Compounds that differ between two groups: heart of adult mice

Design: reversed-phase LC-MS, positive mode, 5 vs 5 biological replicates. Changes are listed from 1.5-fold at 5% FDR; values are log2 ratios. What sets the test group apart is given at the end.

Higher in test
- ADP-ribose [+3.1]
- gamma-Glutamylputrescine [+2.4]
- Adenosine [+2.0]
- Pantetheine 4'-phosphate [+2.0]
- AMP [+1.8]
- UMP [+1.7]
- GMP [+1.4]
- CAR 3:0 [+1.2]
- CAR 4:0;OH [+1.2]
- Nicotinamide [+1.0]
- Sphingosine [+0.9]
- Carnosine [+0.7]

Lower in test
- Phosphocreatine [-5.7]
- NADH [-1.8]
- Anthranilic acid [-1.2]
- NAD+ [-1.2]
- CAR 20:4 [-1.2]
- CAR 18:0 [-0.9]

What differed: 11 Gy irradiation vs no irradiation, both iron-infused. Iron overload was produced in mice by intravenous iron dextran infusions over two weeks. The mice were then exposed to 11 Gy of caesium-137 gamma radiation, split into two doses three hours apart, and their hearts were harvested four days afterwards. The comparison is with hearts of iron-loaded mice that were not irradiated, measured by LC-MS in positive ion mode.

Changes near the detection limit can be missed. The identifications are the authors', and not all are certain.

ADP-ribose, nicotinamide, adenosine and AMP rise while NAD+, NADH and phosphocreatine fall, a pattern of NAD+ consumption and cellular energy stress. Short-chain acylcarnitines (C3 and hydroxy-C4) increase, whereas the long-chain acylcarnitines C18:0 and C20:4 decrease. Phosphocreatine is depleted within moments of cardiac ischaemia, so tissue handling may add to the size of its drop.